Stomach content metabolites in C57BL/6 mice after 24 h of amoxicillin versus vehicle

C57BL/6 mice received amoxicillin or vehicle in their drinking water for 24 hours, after which stomach luminal contents were collected. Amoxicillin is a broad-spectrum penicillin that kills many gut bacteria. Metabolites were compared by untargeted reversed-phase LC-MS/MS in negative ion mode.

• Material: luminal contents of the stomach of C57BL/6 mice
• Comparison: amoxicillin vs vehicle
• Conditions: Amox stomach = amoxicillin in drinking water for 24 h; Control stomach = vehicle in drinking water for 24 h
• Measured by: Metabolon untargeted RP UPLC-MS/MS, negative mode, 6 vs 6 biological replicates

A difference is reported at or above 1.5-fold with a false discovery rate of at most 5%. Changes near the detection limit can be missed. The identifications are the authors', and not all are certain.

Of 435 compounds tested, 14 were higher and 41 lower in “Amox stomach” than in “Control stomach”.

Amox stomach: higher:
Dihydrocaffeic acid sulfate: 20x; Amoxicillin: 16x; Dihydroferulic acid sulfate: 7.8x; Pyroglutamylvaline: 6.1x; Guanosine: 4.6x; Taurodeoxycholic acid 3-sulfate: 4.4x; N6-Carbamoylthreonyladenosine: 4.4x; N-Linoleoylserine (tentative): 4.1x; Vanilloylglycine: 4x; Pyroglutamylalanine (tentative): 3.2x; N-Carbamoylvaline: 2.8x; MG 20:4: 2.7x; Isoxanthohumol: 2.5x; Soyasaponin III: 2.4x.

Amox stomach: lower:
3-(3-Hydroxyphenyl)propionic acid: 26x; Deoxycholic acid: 21x; Ursocholic acid: 17x; alpha-Muricholic acid: 16x; 12-Ketolithocholic acid: 16x; beta-Muricholic acid: 14x; ADP-ribose: 14x; Ursodeoxycholic acid: 10x; Lithocholic acid: 10x; Isohyodeoxycholic acid: 9.9x; Cyclic ADP-ribose: 9.9x; Enterolactone: 9.9x; 6beta-Hydroxylithocholic acid: 9.9x; FMN: 9.7x; Phenyllactic acid: 9.7x; FAD: 9.3x; 3-Dehydrodeoxycholic acid: 8.6x; 2-Hydroxyisocaproic acid: 8.4x; 7-Ketodeoxycholic acid: 8.1x; Hyodeoxycholic acid: 7.9x; dTDP-rhamnose: 7.9x; 4-Hydroxyphenylacetic acid: 6.7x; Indolelactic acid: 6.7x; 2-Hydroxy-3-methylvaleric acid: 6.4x; 3-(4-Hydroxyphenyl)lactic acid: 6.1x; Hyocholic acid: 6.1x; 3-(4-Hydroxyphenyl)propionic acid: 5.8x; Dehydrolithocholic acid: 5.7x; Cholic acid: 5.6x.
10-Hydroxystearic acid: 4.8x; Syringic acid: 4.6x; N-Lactoyl tyrosine: 4.5x; LPG 18:0: 4.2x; LPG 18:1 (tentative): 4.1x; 3-Deoxy-D-manno-octulosonic acid: 4.1x; Octadecenedioic acid: 3.5x; Chenodeoxycholic acid: 3.3x; Phenylacetic acid: 3.2x; N-Acetylaspartic acid: 3.1x; FA 16:1;DC (tentative): 2.8x; 4-Hydroxybenzaldehyde: 2.1x.

Amoxicillin itself is among the increases. The decreases are dominated by bacterially produced compounds: secondary and modified bile acids such as deoxycholic, lithocholic and ursodeoxycholic acid, and aromatic lactic acids typical of lactobacilli, such as phenyllactic, indolelactic and 4-hydroxyphenyllactic acid. Mice eat their faeces, so part of the stomach signal may reflect lower-gut contents. Treated and control mice were also housed in separate cages, so cage effects cannot be fully excluded.